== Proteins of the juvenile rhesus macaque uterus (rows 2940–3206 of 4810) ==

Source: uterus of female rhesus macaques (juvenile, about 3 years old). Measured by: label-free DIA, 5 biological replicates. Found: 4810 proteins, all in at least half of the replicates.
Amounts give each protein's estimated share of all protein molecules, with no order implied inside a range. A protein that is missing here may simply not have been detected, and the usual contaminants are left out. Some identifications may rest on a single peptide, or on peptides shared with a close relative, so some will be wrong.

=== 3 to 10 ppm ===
- A0A1D5Q043
- A0A1D5Q311
- A0A1D5Q3Y4
- A0A1D5Q457
- A0A1D5Q4J7
- A0A1D5Q4Y0
- A0A1D5Q547
- A0A1D5Q9E7
- A0A1D5QDZ5
- A0A1D5QF89
- A0A1D5QG92
- A0A1D5QGA5
- A0A1D5QGA7
- A0A1D5QLZ3
- A0A1D5QMW6
- A0A1D5QNG0
- A0A1D5QNQ0
- A0A1D5QPV5
- A0A1D5QUA2
- A0A1D5QUH2
- A0A1D5QVV4
- Ig-like domain-containing protein (A0A1D5QWN5)
- A0A1D5QX22
- A0A1D5QZB8
- A0A1D5R039
- A0A1D5R0S2
- A0A1D5R6A0
- A0A1D5R7G8
- A0A1D5RAA7
- A0A1D5RD63
- A0A1D5RFU2
- A0A1D5RHF5
- A0A1D5RL09
- Coagulation factor IX (A8CZ27)
- L-aminoadipate-semialdehyde dehydrogenase-phosphopantetheinyl transferase (AASDHPPT)
- 4-aminobutyrate aminotransferase (ABAT)
- ATP binding cassette subfamily A member 8 (ABCA8)
- Abraxas 2, BRISC complex subunit (ABRAXAS2)
- Acyl-CoA dehydrogenase family member 11 (ACAD11)
- Malonate--CoA ligase ACSF3, mitochondrial (ACSF3)
- long-chain-fatty-acid--CoA ligase (ACSL3)
- Actin-related protein 10 (ACTR10)
- Adenylosuccinate synthetase isozyme 1 (ADSSL1)
- Amino-terminal enhancer of split isoform b (AES)
- Actin filament-associated protein 1 (AFAP1)
- Arf-GAP domain and FG repeat-containing protein 1 (AGFG1)
- Arachidonate 15-lipoxygenase (ALOX15)
- aldehyde oxidase (AOX1)
- Apolipoprotein B-100 (APOB)
- Rho guanine nucleotide exchange factor 1 (ARHGEF1)
- ADP-ribosylation factor-like protein 2-binding protein (ARL2BP)
- Arginyl-tRNA--protein transferase 1 (ATE1)
- V-type proton ATPase subunit a (ATP6V0A1)
- Ataxin 2 like (ATXN2L)
- BRISC and BRCA1-A complex member 2 (BABAM2)
- BAG family molecular chaperone regulator 5 (BAG5)
- BAR/IMD domain-containing adapter protein 2 (BAIAP2)
- D-beta-hydroxybutyrate dehydrogenase, mitochondrial (BDH1)
- Bromodomain containing 4 (BRD4)
- Protein BUD31 homolog (BUD31)
- eIF5-mimic protein 1 (BZW2)
- Caldesmon isoform 5 (CALD1)
- Calumenin (CALU)
- CASK interacting protein 2 (CASKIN2)
- Caspase-6 (CASP6)
- Coiled-coil domain containing 8 (CCDC8)
- Coiled-coil domain-containing protein 93 (CCDC93)
- Ia antigen-associated invariant chain (CD74)
- Complement component C1q receptor (CD93)
- Serine/threonine-protein kinase MRCK beta (CDC42BPB)
- Cyclin-dependent kinase 4 (CDK4)
- CCR4-NOT transcription complex subunit 3 (CNOT3)
- 2',3'-cyclic-nucleotide 3'-phosphodiesterase (CNP)
- Contactin-1 (CNTN1)
- Collagen type V alpha 3 chain (COL5A3)
- COMM domain containing 10 (COMMD10)
- COMM domain-containing protein 3 (COMMD3)
- Ubiquinone biosynthesis O-methyltransferase, mitochondrial (COQ3)
- Cartilage acidic protein 1 (CRTAC1)
- Cartilage-associated protein (CRTAP)
- Cytohesin 3 (CYTH3)
- Dishevelled associated activator of morphosis 2 (DAAM2)
- DAB adaptor protein 2 (DAB2)
- DDB1 and CUL4 associated factor 8 (DCAF8)
- DCN1-like protein (DCUN1D1)
- Dimethylglycine dehydrogenase, mitochondrial (DMGDH)
- Dynein light chain Tctex-type 1 (DYNLT1)
- Proteasome adapter and scaffold protein ECM29 (ECPAS)
- Hepatocyte growth factor activator serine protease (EGK_00031)
- DBIRD complex subunit ZNF326 (EGK_00954)
- Adenosylhomocysteinase (EGK_01062)
- Nucleoside diphosphate kinase homolog 7 (EGK_01943)
- CRIB domain-containing protein (EGK_03017)
- Tetratricopeptide repeat protein 38 (EGK_03165)
- Thioredoxin reductase 1, cytoplasmic (EGK_04130)
- Large ribosomal subunit protein bL21m (EGK_05904)
- Thymocyte nuclear protein 1 (EGK_07118)
- IRG-type G domain-containing protein (EGK_10696)
- Oxygen-dependent coproporphyrinogen-III oxidase, mitochondrial (EGK_11226)
- TATA element modulatory factor 1 TATA binding domain-containing protein (EGK_11500)
- RING-box protein 2 (EGK_12043)
- AP-1 complex subunit gamma (EGK_12965)
- Retinoic acid receptor responder protein 2 (EGK_14326)
- Aminopeptidase (EGK_16711)
- Zona occludens protein 1 (EGK_17292)
- TP53-binding protein 1 (EGK_17425)
- Secretory carrier-associated membrane protein (EGK_17680)
- Integrin alpha-8 (EGK_19482)
- Protein deacetylase HDAC6 (EGK_20470)
- WD repeat-containing protein 91 (EGK_21560)
- Eukaryotic translation initiation factor 3 subunit H (EIF3H)
- Eukaryotic translation initiation factor 4E type 2 (EIF4E2)
- Epidermal growth factor receptor kinase substrate 8 (EPS8)
- ELKS/RAB6-interacting/CAST family member 1 (ERC1)
- Endothelial cell-selective adhesion molecule (ESAM)
- Electron transfer flavoprotein-ubiquinone oxidoreductase (ETFDH)
- Exocyst complex component 7 (EXOC7)
- Anti-quaternary epitope monoclonal antibody light chain (F1D892)
- F6RTE2
- F6T9P0
- F6TS77
- Ig-like domain-containing protein (F6W6B2)
- Retinol binding protein 7 (F6W7U4)
- F6WK94
- F6WLR7
- F6WRZ0
- F6XVG6
- F6Y3G0
- F7ADC4
- F7BNM4
- F7CWR5
- F7D7T3
- F7ERK5
- F7GJF0
- F7GLR3
- F7GVM8
- F7HJF7
- F7HKB4
- F7HSJ3
- Family with sequence similarity 98 member A (FAM98A)
- peptidylprolyl isomerase (FKBP5)
- Protein flightless-1 homolog (FLII)
- protein-ribulosamine 3-kinase (FN3KRP)
- Follistatin-related protein 1 (FSTL1)
- FYVE and coiled-coil domain-containing protein 1 (FYCO1)
- G7N8I5
- Glycine C-acetyltransferase (GCAT)
- GRB10 interacting GYF protein 2 (GIGYF2)
- Alpha-galactosidase (GLA)
- GMP reductase (GMPR)
- Guanine nucleotide-binding protein G(i) subunit alpha-1 (GNAI1)
- Guanine nucleotide-binding protein G(o) subunit alpha (GNAO1)
- Glycoprotein M6B (GPM6B)
- Progranulin (GRN)
- GrpE protein homolog (GRPEL1)
- Glycogen synthase kinase-3 beta (GSK3B)
- GTP-binding protein 1 (GTPBP1)
- Haloacid dehalogenase-like hydrolase domain-containing 5 (HDHD5)
- Hypoxia-inducible factor 1-alpha inhibitor (HIF1AN)
- Adenosine 5'-monophosphoramidase HINT3 (HINT3)
- Inactive hydroxysteroid dehydrogenase-like protein 1 (HSDL1)
- Heat shock 70 kDa protein 1A/1B (HSPA1A)
- inositol-polyphosphate 5-phosphatase (INPP5A)
- Integrin beta (ITGB5)
- Junction plakoglobin (JUP)
- Lysine-specific histone demethylase (KDM1A)
- Keratin, type II cytoskeletal 7 (KRT7)
- Lysocardiolipin acyltransferase 1 (LCLAT1)
- Galectin (LGALSL)
- LLGL scribble cell polarity complex component 1 (LLGL1)
- Regulator of solute carriers 1 (LOC695047)
- Caspase-1 (LOC706971)
- Gamma-glutamyltransferase 5 (LOC720345)
- LDL receptor related protein associated protein 1 (LRPAP1)
- Latent-transforming growth factor beta-binding protein 1 (LTBP1)
- Luc7-like protein (LUC7L3)
- Cation-dependent mannose-6-phosphate receptor (M6PR)
- Mono-ADP ribosylhydrolase 2 (MACROD2)
- MHC class II antigen (Mamu-DRB)
- Mitogen-activated protein kinase 14 (MAPK14)
- non-specific serine/threonine protein kinase (MAPKAPK2)
- [F-actin]-monooxygenase MICAL1 (MICAL1)
- Multimerin-1 (MMRN1)
- Adenylyltransferase and sulfurtransferase MOCS3 (MOCS3)
- Mortality factor 4-like protein 2 (MORF4L2)
- Large ribosomal subunit protein bL28m (MRPL28)
- Large ribosomal subunit protein mL38 (MRPL38)
- Large ribosomal subunit protein mL49 (MRPL49)
- Large ribosomal subunit protein bL9m (MRPL9)
- Small ribosomal subunit protein mS23 (MRPS23)
- Metastasis associated 1 family member 2 (MTA2)
- Mitochondrial fission regulator (MTFR1L)
- Matrix remodeling-associated protein 8 (MXRA8)
- MYB binding protein 1a (MYBBP1A)
- Myeloid differentiation primary response protein MyD88 (MYD88)
- Unconventional myosin-Ib (MYO1B)
- NADH-ubiquinone oxidoreductase chain 5 (ND5)
- NADH:ubiquinone oxidoreductase subunit V3 (NDUFV3)
- NECAP endocytosis associated 2 (NECAP2)
- NEK6-subfamily protein kinase (NEK7)
- Nischarin (NISCH)
- Nucleolar and coiled-body phosphoprotein 1 (NOLC1)
- Nuclear receptor subfamily 2 group F member 2 (NR2F2)
- Tudor-interacting repair regulator protein (NUDT16L1)
- Nucleoporin 133 (NUP133)
- Nuclear pore complex protein Nup214 (NUP214)
- Nucleoporin Nup37 (NUP37)
- Palmdelphin (PALMD)
- Protocadherin 7 (PCDH7)
- Pericentriolar material 1 (PCM1)
- Pyruvate dehydrogenase phosphatase regulatory subunit, mitochondrial (PDPR)
- Protein pelota homolog (PELO)
- Pirin (PIR)
- Polyribonucleotide nucleotidyltransferase 1, mitochondrial (PNPT1)
- Amidophosphoribosyltransferase (PPAT)
- Peptidyl-prolyl cis-trans isomerase (PPIF)
- Serine/threonine-protein phosphatase (PPP6C)
- Peptidylprolyl isomerase domain and WD repeat-containing protein 1 (PPWD1)
- 5'-AMP-activated protein kinase subunit gamma-1 (PRKAG1)
- 26S proteasome non-ATPase regulatory subunit 10 (PSMD10)
- Small ribosomal subunit protein mS39 (PTCD3)
- Phosphatidylserine synthase (PTDSS2)
- Rae1 protein homolog (RAE1)
- Ran GTPase-activating protein 1 (RANGAP1)
- Ras-related protein Rap-2 (RAP2B)
- Retinoblastoma-binding protein 5 (RBBP5)
- Splicing factor 45 (RBM17)
- Regucalcin (RGN)
- Rho-related GTP-binding protein RhoB (RHOB)
- Regulator of microtubule dynamics protein 1 (RMDN1)
- RNA polymerase-associated protein RTF1 homolog (RTF1)
- Secretory carrier-associated membrane protein (SCAMP3)
- Sec1 family domain-containing protein 1 (SCFD1)
- SEC24 homolog B, COPII coat complex component (SEC24B)
- Protein transport protein Sec61 subunit beta (SEC61B)
- Sialoadhesin (SIGLEC1)
- Solute carrier family 12 member 4 (SLC12A4)
- Arachidonate--CoA ligase (SLC27A1)
- Small ArfGAP2 (SMAP2)
- SNARE-associated protein Snapin (SNAPIN)
- Sorting nexin-19 (SNX19)
- SP100 nuclear antigen (SP100)
- Sequestosome-1 (SQSTM1)
- Signal transducing adapter molecule 1 (STAM)
- Signal transducing adaptor molecule 2 (STAM2)
- Striatin (STRN)
- Switch-associated protein 70 (SWAP70)
- Rho GTPase-activating protein SYDE1 (SYDE1)
- Synaptopodin-2 isoform b (SYNPO2)
- Transducin beta like 2 (TBL2)
- Transcription factor CP2 (TFCP2)
- Transmembrane protein 106B (TMEM106B)
- Tropomodulin 2 (TMOD2)
- Mitochondrial import receptor subunit TOM22 homolog (TOMM22)
- Mitochondrial import receptor subunit TOM40 homolog (TOMM40)
- Tumor necrosis factor receptor type 1-associated DEATH domain protein (TRADD)
- Tetratricopeptide repeat protein 1 (TTC1)
- Ubiquitin-protein ligase E3A (UBE3A)
- Ubiquitin like 4A (UBL4A)
- Spermatogenesis-defective protein 39 homolog (VIPAS39)
- WD repeat-containing protein 18 (WDR18)
- WD repeat-containing protein 44 (WDR44)
- Exportin-T (XPOT)
- 5'-3' exoribonuclease (XRN2)
- Zinc finger C2HC domain-containing protein 1A (ZC2HC1A)
- Zinc finger CCCH domain-containing protein 14 (ZC3H14)
- Zinc finger CCCH-type antiviral protein 1 isoform 1 (ZC3HAV1)